# Proteins released into serum-free medium by human K562 leukemia cells (empty-vector control) (1 to 256 of 1539)

K562 cells carrying an empty CRISPR vector were washed free of serum and kept for 24 hours in serum-free medium. The conditioned medium was then filtered and analysed by label-free mass spectrometry. K562 is a BCR-ABL1-positive chronic myeloid leukemia line, and these cells serve as the control for HSP90 isoform knockouts.

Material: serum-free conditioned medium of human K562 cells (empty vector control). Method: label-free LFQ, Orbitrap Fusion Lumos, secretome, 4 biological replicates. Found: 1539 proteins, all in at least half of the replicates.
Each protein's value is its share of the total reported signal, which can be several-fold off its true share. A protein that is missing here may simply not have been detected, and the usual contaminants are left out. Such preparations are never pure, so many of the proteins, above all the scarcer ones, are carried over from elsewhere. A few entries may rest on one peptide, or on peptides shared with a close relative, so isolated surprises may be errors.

rank	gene name	protein id	protein name	amount (%)	known location
1	APOE	P02649	Apolipoprotein E	6.2	secreted and extracellular space
2	B2M	P61769	Beta-2-microglobulin	3.3	secreted and cell surface
3	ENO1	P06733	Alpha-enolase	2.7	cytoplasm and cell membrane
4	HSP90AA1/HSP90AA5P/HSP90AA2P/…	P07900	Heat shock protein HSP 90-alpha	2.3	nucleus and cytoplasm
5	LDHA	P00338	L-lactate dehydrogenase A chain	2	cytoplasm
6	TIMP1	P01033	Metalloproteinase inhibitor 1	1.5	secreted
7	H4C1	P62805	Histone H4	1.3	nucleus and chromosome
8	PPIA/PPIAL4F/PPIAL4C	P62937	Peptidyl-prolyl cis-trans isomerase A	1.3	cytoplasm and secreted
9	H2AC20/H2AC18	Q16777	Histone H2A type 2-C	1.2	nucleus and chromosome
10	H3C15	Q71DI3	Histone H3.2	1.2	nucleus and chromosome
11	SET/SETSIP	Q01105	Protein SET	1.2	cytoplasm and cytosol
12	PGK1/PGK2	P00558	Phosphoglycerate kinase 1	1.1	cytoplasm and cytosol
13	NPM1	P06748	Nucleophosmin	1.1	nucleus and nucleolus
14	TPI1	P60174	Triosephosphate isomerase	1.1	cytoplasm
15	MDK	P21741	Midkine	1	secreted
16	H2BC13/H2BC14/H2BC15/…	Q99880	Histone H2B type 1-L	0.93	nucleus and chromosome
17	SERPINF1	P36955	Pigment epithelium-derived factor	0.91	secreted and melanosome
18	ALDOA	P04075	Fructose-bisphosphate aldolase A	0.91	cytoplasm and myofibril
19	PRDX1	Q06830	Peroxiredoxin-1	0.8	cytoplasm and melanosome
20	PTMA	P06454	Prothymosin alpha	0.8	nucleus
21	LDHB	P07195	L-lactate dehydrogenase B chain	0.75	cytoplasm and mitochondrion
22	YWHAE	P62258	14-3-3 protein epsilon	0.73	nucleus and cytoplasm
23	ACTB/POTEE	P60709	Actin, cytoplasmic 1	0.72	cytoplasm and cytoskeleton
24	CALR	P27797	Calreticulin	0.69	endoplasmic reticulum and cytoplasm
25	PPIB	P23284	Peptidyl-prolyl cis-trans isomerase B	0.65	virion and endoplasmic reticulum
26	CST3	P01034	Cystatin-C	0.65	secreted
27	HSPA8/HSPA2	P11142	Heat shock cognate 71 kDa protein	0.62	cytoplasm and melanosome
28	LGALS3BP	Q08380	Galectin-3-binding protein	0.57	secreted and extracellular space
29	YWHAZ	P63104	14-3-3 protein zeta/delta	0.56	cytoplasm and melanosome
30	PFN1	P07737	Profilin-1	0.53	cytoplasm and cytoskeleton
31	SPARC	P09486	SPARC	0.52	secreted and extracellular space
32	HMGA1	P17096	High mobility group protein HMG-I/HMG-Y	0.52	nucleus and chromosome
33	DLK1	P80370	Protein delta homolog 1	0.51	membrane and cytoplasm
34	HSP90AB1/HSP90AB3P	P08238	Heat shock protein HSP 90-beta	0.51	cytoplasm and melanosome
35	PARK7	Q99497	Parkinson disease protein 7	0.51	cell membrane and cytoplasm
36	FN1	P02751	Fibronectin	0.51	secreted and extracellular space
37	SOD1	P00441	Superoxide dismutase [Cu-Zn]	0.51	cytoplasm and nucleus
38	HSPA1B/HSPA1A	P0DMV9	Heat shock 70 kDa protein 1B	0.5	cytoplasm and cytoskeleton
39	PSAP	P07602	Prosaposin	0.48	lysosome and secreted
40	PRDX6	P30041	Peroxiredoxin-6	0.47	cytoplasm and lysosome
41	PEBP1	P30086	Phosphatidylethanolamine-binding protein 1	0.47	cytoplasm
42	EEF1A1P5/EEF1A1/EEF1A2	Q5VTE0	Putative elongation factor 1-alpha-like 3	0.45	cytoplasm
43	NME2/NME2P1	P22392	Nucleoside diphosphate kinase B	0.45	cytoplasm and cell projection
44	MDH2	P40926	Malate dehydrogenase, mitochondrial	0.44	mitochondrion
45	RNASE1	P07998	Ribonuclease pancreatic	0.43	secreted
46	GSTP1	P09211	Glutathione S-transferase P	0.42	cytoplasm and mitochondrion
47	COCH	O43405	Cochlin	0.4	secreted and extracellular space
48	PRG2	P13727	Bone marrow proteoglycan	0.4	secreted and cytoplasmic vesicle
49	MYDGF	Q969H8	Myeloid-derived growth factor	0.4	secreted and endoplasmic reticulum
50	GAPDH/GAPDHS	P04406	Glyceraldehyde-3-phosphate dehydrogenase	0.39	cytoplasm and cytosol
51	NUCB1	Q02818	Nucleobindin-1	0.38	Golgi and cytoplasm
52	PDIA3	P30101	Protein disulfide-isomerase A3	0.37	endoplasmic reticulum and melanosome
53	TKT	P29401	Transketolase	0.37	
54	LYZ	P61626	Lysozyme C	0.36	secreted
55	YWHAG	P61981	14-3-3 protein gamma	0.36	cytoplasm and cytosol
56	CFL1	P23528	Cofilin-1	0.35	nucleus and cytoplasm
57	PKM	P14618	Pyruvate kinase PKM	0.32	cytoplasm and nucleus
58	ALDOC	P09972	Fructose-bisphosphate aldolase C	0.31	
59	NCL	P19338	Nucleolin	0.3	nucleus and nucleolus
60	LRG1	P02750	Leucine-rich alpha-2-glycoprotein	0.3	secreted
61	PROS1	P07225	Vitamin K-dependent protein S	0.3	secreted
62	EZR	P15311	Ezrin	0.29	apical cell membrane and cell projection
63	VIM/DES/PRPH	P08670	Vimentin	0.27	cytoplasm and cytoskeleton
64	PTMS	P20962	Parathymosin	0.27	
65	COL15A1	P39059	Collagen alpha-1(XV) chain	0.27	secreted and extracellular space
66	TALDO1	P37837	Transaldolase	0.27	nucleus and cytoplasm
67	PLTP	P55058	Phospholipid transfer protein	0.27	secreted and nucleus
68	PGD	P52209	6-phosphogluconate dehydrogenase, decarboxylating	0.26	cytoplasm
69	RPL10A	P62906	Large ribosomal subunit protein uL1	0.25	cytoplasm
70	MDH1	P40925	Malate dehydrogenase, cytoplasmic	0.25	cytoplasm and cytosol
71	GLO1	Q04760	Lactoylglutathione lyase	0.25	
72	GPI	P06744	Glucose-6-phosphate isomerase	0.25	cytoplasm and secreted
73	HSPD1	P10809	60 kDa heat shock protein, mitochondrial	0.25	mitochondrion
74	STMN1	P16949	Stathmin	0.25	cytoplasm and cytoskeleton
75	PSMD11	O00231	26S proteasome non-ATPase regulatory subunit 11	0.24	nucleus and cytoplasm
76	EEF2	P13639	Elongation factor 2	0.23	cytoplasm and nucleus
77	ANP32A/ANP32D/ANP32CP	P39687	Acidic leucine-rich nuclear phosphoprotein 32 family member A	0.23	nucleus and cytoplasm
78	AK2	P54819	Adenylate kinase 2, mitochondrial	0.23	mitochondrion
79	SDF4	Q9BRK5	45 kDa calcium-binding protein	0.23	Golgi and cytoplasm
80	APLP2/APP	Q06481	Amyloid beta precursor like protein 2	0.23	cell membrane and nucleus
81	HMGN2	P05204	Non-histone chromosomal protein HMG-17	0.22	nucleus and cytoplasm
82	H1-2	P16403	Histone H1.2	0.22	nucleus and chromosome
83	MSN	P26038	Moesin	0.22	cell membrane and cytoplasm
84	CALU	O43852	Calumenin	0.22	endoplasmic reticulum and Golgi
85	EEF1G	P26641	Elongation factor 1-gamma	0.22	
86	HSPA5	P11021	Endoplasmic reticulum chaperone BiP	0.22	endoplasmic reticulum and melanosome
87	ANXA1	P04083	Annexin A1	0.22	nucleus and cytoplasm
88	TFPI	P10646	Tissue factor pathway inhibitor	0.21	secreted and microsome membrane
89	PSMA5	P28066	Proteasome subunit alpha type-5	0.21	cytoplasm and nucleus
90	PGAM1/PGAM2/PGAM4	P18669	Phosphoglycerate mutase 1	0.21	
91	ANP32B	Q92688	Acidic leucine-rich nuclear phosphoprotein 32 family member B	0.21	nucleus and cytoplasm
92	PRDX2	P32119	Peroxiredoxin-2	0.2	cytoplasm
93	CTSH	P09668	Pro-cathepsin H	0.2	lysosome
94	NUDC	Q9Y266	Nuclear migration protein nudC	0.2	cytoplasm and cytoskeleton
95	PA2G4	Q9UQ80	Proliferation-associated protein 2G4	0.2	cytoplasm and nucleus
96	RANBP1/PKIB	P43487	Ran-specific GTPase-activating protein	0.2	
97	HNRNPA1/HNRNPA1L2	P09651	Heterogeneous nuclear ribonucleoprotein A1	0.19	nucleus and cytoplasm
98	GDI2	P50395	Rab GDP dissociation inhibitor beta	0.19	cytoplasm and membrane
99	HMGB1/HMGB1P1/SP100	P09429	High mobility group protein B1	0.19	nucleus and chromosome
100	MAN1A1	P33908	Mannosyl-oligosaccharide 1,2-alpha-mannosidase IA	0.19	Golgi
101	NUCKS1	Q9H1E3	Nuclear ubiquitous casein and cyclin-dependent kinase substrate 1	0.19	nucleus and chromosome
102	UBE2L3/UBE2L5	P68036	Ubiquitin-conjugating enzyme E2 L3	0.19	nucleus and cytoplasm
103	CYCS	P99999	Cytochrome c	0.18	mitochondrion
104	FSCN1	Q16658	Fascin	0.18	cytoplasm and cytosol
105	HSPE1	P61604	10 kDa heat shock protein, mitochondrial	0.18	mitochondrion
106	CFH/CFHR1	P08603	Complement factor H	0.18	secreted
107	ACTN4	O43707	Alpha-actinin-4	0.18	nucleus and cytoplasm
108	NME1	P15531	Nucleoside diphosphate kinase A	0.16	cytoplasm and nucleus
109	CLSTN1	O94985	Calsyntenin-1	0.16	postsynaptic cell membrane and endoplasmic reticulum
110	YWHAQ	P27348	14-3-3 protein theta	0.16	cytoplasm
111	PSMB6	P28072	Proteasome subunit beta type-6	0.16	cytoplasm and nucleus
112	TXN	P10599	Thioredoxin	0.16	nucleus and cytoplasm
113	GSTO1	P78417	Glutathione S-transferase omega-1	0.16	cytoplasm and cytosol
114	PSMA6	P60900	Proteasome subunit alpha type-6	0.15	cytoplasm and nucleus
115	EEF1B2	P24534	Elongation factor 1-beta	0.15	
116	AHCY	P23526	Adenosylhomocysteinase	0.15	cytoplasm and melanosome
117	PSMB7	Q99436	Proteasome subunit beta type-7	0.15	cytoplasm and nucleus
118	GGH	Q92820	Gamma-glutamyl hydrolase	0.14	secreted and extracellular space
119	QSOX1	O00391	Sulfhydryl oxidase 1	0.14	Golgi and secreted
120	SUMO2/SUMO4/SUMO3	P61956	Small ubiquitin-related modifier 2	0.14	nucleus and pml body
121	BLMH	Q13867	Bleomycin hydrolase	0.14	cytoplasm and cytoplasmic granule
122	YWHAB	P31946	14-3-3 protein beta/alpha	0.14	cytoplasm and melanosome
123	GM2A	P17900	Ganglioside GM2 activator	0.14	lysosome
124	DSG2	Q14126	Desmoglein-2	0.14	cell membrane and cell junction
125	TUBA1B/TUBA4A	P68363	Tubulin alpha-1B chain	0.14	cytoplasm and cytoskeleton
126	CCT2	P78371	T-complex protein 1 subunit beta	0.14	cytoplasm
127	PSMA3	P25788	Proteasome subunit alpha type-3	0.13	cytoplasm and nucleus
128	TPM3	A0A087WWU8	Tropomyosin 3	0.13	
129	LCP1/PLS3	P13796	Plastin-2	0.13	cytoplasm and cytoskeleton
130	HNRNPC	P07910	Heterogeneous nuclear ribonucleoproteins C1/C2	0.13	nucleus
131	HNRNPU	Q00839	Heterogeneous nuclear ribonucleoprotein U	0.13	nucleus and chromosome
132	HNRNPA2B1	P22626	Heterogeneous nuclear ribonucleoproteins A2/B1	0.13	nucleus and nucleoplasm
133	RNASET2	O00584	Ribonuclease T2	0.13	secreted and lysosome
134	HMGB2	P26583	High mobility group protein B2	0.13	nucleus and chromosome
135	TCP1	P17987	T-complex protein 1 subunit alpha	0.13	cytoplasm and cytosol
136	CSE1L	P55060	Exportin-2	0.12	cytoplasm and nucleus
137	RPLP0/RPLP0P6	P05388	Large ribosomal subunit protein uL10	0.12	nucleus and cytoplasm
138	RBBP4	Q09028	Histone-binding protein RBBP4	0.12	nucleus and chromosome
139	CLIC1	O00299	Chloride intracellular channel protein 1	0.12	nucleus and cytoplasm
140	PSMB5	P28074	Proteasome subunit beta type-5	0.12	cytoplasm and nucleus
141	PSMA1	P25786	Proteasome subunit alpha type-1	0.12	cytoplasm and nucleus
142	ACLY	P53396	ATP-citrate synthase	0.12	cytoplasm and cytosol
143	HDGF/HDGFL3	P51858	Hepatoma-derived growth factor	0.12	nucleus and cytoplasm
144	CTSB	P07858	Cathepsin B	0.12	lysosome and melanosome
145	PSMA7/PSMA8	O14818	Proteasome subunit alpha type-7	0.12	cytoplasm and nucleus
146	SUMF2	Q8NBJ7	Inactive C-alpha-formylglycine-generating enzyme 2	0.12	endoplasmic reticulum
147	RAN	P62826	GTP-binding nuclear protein Ran	0.11	nucleus and cytoplasm
148	LMNA	P02545	Prelamin-A/C	0.11	nucleus and nucleoplasm
149	TXNDC17	Q9BRA2	Thioredoxin domain-containing protein 17	0.11	cytoplasm
150	PLOD1	Q02809	Procollagen-lysine,2-oxoglutarate 5-dioxygenase 1	0.11	rough endoplasmic reticulum membrane
151	SERPINB6	P35237	Serpin B6	0.11	cytoplasm
152	NPC2	P61916	NPC intracellular cholesterol transporter 2	0.11	secreted and endoplasmic reticulum
153	HSPA4	P34932	Heat shock 70 kDa protein 4	0.11	cytoplasm
154	RPLP2	P05387	Large ribosomal subunit protein P2	0.11	
155	FH	P07954	Fumarate hydratase, mitochondrial	0.11	mitochondrion and cytoplasm
156	CCT4	P50991	T-complex protein 1 subunit delta	0.11	cytoplasm and melanosome
157	VCP	P55072	Transitional endoplasmic reticulum ATPase	0.11	cytoplasm and cytosol
158	ECH1	Q13011	Delta(3,5)-Delta(2,4)-dienoyl-CoA isomerase, mitochondrial	0.11	mitochondrion and peroxisome
159	PSMA2	P25787	Proteasome subunit alpha type-2	0.11	cytoplasm and nucleus
160	PPT1	P50897	Palmitoyl-protein thioesterase 1	0.1	lysosome and secreted
161	UBE2N/UBE2NL	P61088	Ubiquitin-conjugating enzyme E2 N	0.1	nucleus and cytoplasm
162	NUCB2	P80303	Nucleobindin-2	0.1	Golgi and membrane
163	NASP	P49321	Nuclear autoantigenic sperm protein	0.1	cytoplasm and nucleus
164	CAPZB	B1AK88	F-actin-capping protein subunit beta	0.1	
165	CTSC	P53634	Dipeptidyl peptidase 1	0.1	lysosome
166	CCT8	P50990	T-complex protein 1 subunit theta	0.1	cytoplasm and cytoskeleton
167	CTSL	P07711	Procathepsin L	0.099	lysosome and apical cell membrane
168	C1QBP	Q07021	Complement component 1 Q subcomponent-binding protein, mitochondrial	0.099	mitochondrion and nucleus
169	PSMA4	P25789	Proteasome subunit alpha type-4	0.098	cytoplasm and nucleus
170	TBCA	O75347	Tubulin-specific chaperone A	0.097	cytoplasm and cytoskeleton
171	PSMB1	P20618	Proteasome subunit beta type-1	0.097	cytoplasm and nucleus
172	PSMB4	P28070	Proteasome subunit beta type-4	0.096	cytoplasm and nucleus
173	RCC2	Q9P258	Protein RCC2	0.095	nucleus and nucleolus
174	UROD	P06132	Uroporphyrinogen decarboxylase	0.093	cytoplasm and cytosol
175	WARS1	P23381	Tryptophan--tRNA ligase, cytoplasmic	0.093	cytoplasm
176	LMNB1	P20700	Lamin-B1	0.093	nucleus
177	ECM1	Q16610	Extracellular matrix protein 1	0.091	secreted and extracellular space
178	ACTC1/ACTG2/ACTA2/…	P68032	Actin, alpha cardiac muscle 1	0.09	cytoplasm and cytoskeleton
179	P4HB	P07237	Protein disulfide-isomerase	0.087	endoplasmic reticulum and melanosome
180	TAGLN2/TAGLN3	P37802	Transgelin-2	0.087	
181	HMGN5	P82970	High mobility group nucleosome-binding domain-containing protein 5	0.087	nucleus
182	DLD	P09622	Dihydrolipoyl dehydrogenase, mitochondrial	0.087	mitochondrion and nucleus
183	AIFM1	O95831	Apoptosis-inducing factor 1, mitochondrial	0.086	mitochondrion and cytoplasm
184	TMPO	P42167	Lamina-associated polypeptide 2, isoforms beta/gamma	0.086	nucleus and cytoplasm
185	FUCA2	Q9BTY2	Plasma alpha-L-fucosidase	0.086	secreted
186	EPB41	P11171	Protein 4.1	0.086	cytoplasm and cytoskeleton
187	SERPINB1	P30740	Leukocyte elastase inhibitor	0.085	secreted and cytoplasm
188	SFPQ	P23246	Splicing factor, proline- and glutamine-rich	0.085	nucleus and cytoplasm
189	CACYBP	Q9HB71	Calcyclin-binding protein	0.084	nucleus and cytoplasm
190	CBS	P35520	Cystathionine beta-synthase	0.084	cytoplasm and nucleus
191	SEMA7A	O75326	Semaphorin-7A	0.083	cell membrane
192	TUBB/TUBB8B/TUBB1	P07437	Tubulin beta chain	0.082	cytoplasm and cytoskeleton
193	STIP1	P31948	Stress-induced-phosphoprotein 1	0.082	cytoplasm and nucleus
194	TPR	P12270	Nucleoprotein TPR	0.081	nucleus and nuclear pore complex
195	TARS1/TARS3	P26639	Threonine--tRNA ligase 1, cytoplasmic	0.081	cytoplasm
196	HEXA	P06865	Beta-hexosaminidase subunit alpha	0.08	lysosome
197	ARHGDIB	P52566	Rho GDP-dissociation inhibitor 2	0.08	cytoplasm and cytosol
198	KPNB1	Q14974	Importin subunit beta-1	0.079	cytoplasm and nucleus
199	TUBB4B/TUBB4A	P68371	Tubulin beta-4B chain	0.079	cytoplasm and cytoskeleton
200	HEXB	P07686	Beta-hexosaminidase subunit beta	0.079	lysosome and cytoplasmic vesicle
201	OLA1	Q9NTK5	Obg-like ATPase 1	0.078	cytoplasm and nucleus
202	NQO2	P16083	Ribosyldihydronicotinamide dehydrogenase [quinone]	0.077	cytoplasm
203	CMBL	Q96DG6	Carboxymethylenebutenolidase homolog	0.077	cytoplasm and cytosol
204	CCT5	P48643	T-complex protein 1 subunit epsilon	0.077	cytoplasm and cytoskeleton
205	MAGEA4/MAGEA10/MAGEA8/…	P43358	Melanoma-associated antigen 4	0.077	
206	DNAJC8	O75937	DnaJ homolog subfamily C member 8	0.077	nucleus
207	CCT6A/CCT6B	P40227	T-complex protein 1 subunit zeta	0.075	cytoplasm
208	GSR	P00390	Glutathione reductase, mitochondrial	0.075	mitochondrion and cytoplasm
209	NOLC1	Q14978	Nucleolar and coiled-body phosphoprotein 1	0.075	nucleus and nucleolus
210	ALYREF	Q86V81	THO complex subunit 4	0.074	nucleus and cytoplasm
211	CCT7	Q99832	T-complex protein 1 subunit eta	0.074	cytoplasm
212	APEX1	P27695	DNA repair nuclease/redox regulator APEX1	0.074	nucleus and nucleolus
213	DSC2	Q02487	Desmocollin-2	0.074	cell membrane and cell junction
214	ARHGDIA	P52565	Rho GDP-dissociation inhibitor 1	0.074	cytoplasm
215	PSMD10	O75832	26S proteasome non-ATPase regulatory subunit 10	0.074	cytoplasm and nucleus
216	SRSF1	Q07955	Serine/arginine-rich splicing factor 1	0.073	cytoplasm and nucleus
217	AARS1	P49588	Alanine--tRNA ligase, cytoplasmic	0.073	cytoplasm and nucleus
218	RBMX/RBMXL1/RBMXL2/…	P38159	RNA-binding motif protein, X chromosome	0.073	nucleus
219	PCBP2/PCBP3	Q15366	Poly(rC)-binding protein 2	0.073	nucleus and cytoplasm
220	EIF5A/EIF5AL1/EIF5A2	P63241	Eukaryotic translation initiation factor 5A-1	0.073	cytoplasm and nucleus
221	NUTF2	P61970	Nuclear transport factor 2	0.073	cytoplasm and cytosol
222	XRCC6	P12956	X-ray repair cross-complementing protein 6	0.072	nucleus and chromosome
223	CKB/CKM	P12277	Creatine kinase B-type	0.072	cytoplasm and cytosol
224	CCT3	P49368	T-complex protein 1 subunit gamma	0.072	cytoplasm
225	GOT2	P00505	Aspartate aminotransferase, mitochondrial	0.072	mitochondrion and cell membrane
226	PTBP1	P26599	Polypyrimidine tract-binding protein 1	0.071	nucleus
227	ANXA2/ANXA2P2	P07355	Annexin A2	0.07	secreted and extracellular space
228	SSB	P05455	Lupus La protein	0.068	nucleus
229	DAG1	Q14118	Dystroglycan 1	0.068	secreted and extracellular space
230	CAP1	Q01518	Adenylyl cyclase-associated protein 1	0.068	cell membrane
231	PCBP1	Q15365	Poly(rC)-binding protein 1	0.068	nucleus and cytoplasm
232	FKBP1A	P62942	Peptidyl-prolyl cis-trans isomerase FKBP1A	0.067	cytoplasm and cytosol
233	CLTC/CLTCL1	Q00610	Clathrin heavy chain 1	0.067	cytoplasmic vesicle membrane and membrane
234	PDIA4	P13667	Protein disulfide-isomerase A4	0.067	endoplasmic reticulum and melanosome
235	PLOD3	O60568	Multifunctional procollagen lysine hydroxylase and glycosyltransferase LH3	0.066	rough endoplasmic reticulum and endoplasmic reticulum
236	NTN1	O95631	Netrin-1	0.066	secreted and cytoplasm
237	SUMO1/SUMO1P1	P63165	Small ubiquitin-related modifier 1	0.065	nucleus and cytoplasm
238	GALNT7	Q86SF2	N-acetylgalactosaminyltransferase 7	0.065	Golgi
239	PSMB3	P49720	Proteasome subunit beta type-3	0.065	cytoplasm and nucleus
240	HSP90B1	P14625	Endoplasmin	0.064	endoplasmic reticulum and sarcoplasmic reticulum lumen
241	PARP1	P09874	Poly [ADP-ribose] polymerase 1	0.064	chromosome and nucleus
242	HNRNPD	Q14103	Heterogeneous nuclear ribonucleoprotein D0	0.064	nucleus and cytoplasm
243	FDPS	P14324	Farnesyl pyrophosphate synthase	0.063	cytoplasm
244	PAICS	P22234	Bifunctional phosphoribosylaminoimidazole carboxylase/phosphoribosylaminoimidazole succinocarboxamide synthetase	0.063	
245	PPA1	Q15181	Inorganic pyrophosphatase	0.062	cytoplasm
246	GSS	P48637	Glutathione synthetase	0.062	
247	HSPB1	P04792	Heat shock protein beta-1	0.062	cytoplasm and nucleus
248	PCMT1	P22061	Protein-L-isoaspartate(D-aspartate) O-methyltransferase	0.062	cytoplasm and cytosol
249	GALNT2	Q10471	Polypeptide N-acetylgalactosaminyltransferase 2	0.061	Golgi and secreted
250	CALM3/CALM2/CALM1	P0DP25	Calmodulin-3	0.06	cytoplasm and cytoskeleton
251	MIF	P14174	Macrophage migration inhibitory factor	0.06	secreted and cytoplasm
252	PROCR	Q9UNN8	Endothelial protein C receptor	0.06	membrane
253	SSBP1	Q04837	Single-stranded DNA-binding protein, mitochondrial	0.059	mitochondrion
254	ERH	P84090	Enhancer of rudimentary homolog	0.059	nucleus
255	TXNL1	O43396	Thioredoxin-like protein 1	0.059	cytoplasm and nucleus
256	TSN	Q15631	Translin	0.059	cytoplasm and nucleus

Classic secreted proteins rank high, including apolipoprotein E, β2-microglobulin, TIMP1, midkine, cystatin C, SPARC and fibronectin. The list also contains many abundant intracellular proteins, such as glycolytic enzymes, histones and HSP90/HSP70 chaperones. Such proteins commonly reach conditioned medium through cell death or extracellular vesicles, so not every protein here is actively secreted.